# Bacillus subtilis topA DNA topoisomerase 1

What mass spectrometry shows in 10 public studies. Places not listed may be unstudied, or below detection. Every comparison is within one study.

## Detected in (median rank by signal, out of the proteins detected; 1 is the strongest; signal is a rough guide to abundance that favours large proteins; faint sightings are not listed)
• spores — rank 400 of 1500 (2 studies, 280 to 520)
• pellicle biofilm — rank 550 of 2500 (1 study)
• cultured cells — rank 480 of 1700 (7 studies, 130 to 740)